## Armadillo repeat-containing, X-linked 4 (Armcx4), Mus musculus

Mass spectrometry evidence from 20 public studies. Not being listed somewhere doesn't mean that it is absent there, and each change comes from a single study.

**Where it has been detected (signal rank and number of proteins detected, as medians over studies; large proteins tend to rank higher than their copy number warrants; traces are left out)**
• cortical neurons	rank 870 of 6900 (3 studies, 660 to 3700)
• primary neurons	rank 1900 of 9200 (1 study)
• Th2 cells	rank 2500 of 7200 (1 study)
• C2C12 cells	rank 2700 of 7200 (1 study)
• somites	rank 3200 of 7800 (1 study)
• head	rank 3100 of 5800 (1 study)
• skeletal muscle	rank 2800 of 4600 (1 study)
• cultured hippocampal neurons	rank 2900 of 4400 (1 study)
• MIN6 cells	rank 4000 of 8300 (1 study)
• hippocampus	rank 4000 of 7700 (3 studies, 2500 to 4800)
• brain	rank 4700 of 9900 (1 study)
• neocortex	rank 3400 of 5100 (1 study)
• forebrain	rank 4300 of 7600 (1 study)
• kidney	rank 4400 of 6800 (1 study)
• posterior presomitic mesoderm	rank 4700 of 7400 (1 study)
• hippocampal neurons	rank 5400 of 8000 (1 study)
• anterior presomitic mesoderm	rank 5200 of 7500 (1 study)

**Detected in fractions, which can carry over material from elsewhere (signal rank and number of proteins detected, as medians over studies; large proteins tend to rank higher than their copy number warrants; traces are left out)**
• C2C12 cells, nucleus	rank 1000 of 5800 (1 study)

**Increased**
• 4 weeks vs 1 week of age — brain of C57BL/6J mice — 2.1x (n=9)
• 4 weeks vs 1 week of age — kidney of C57BL/6J mice — 3.2x (n=10)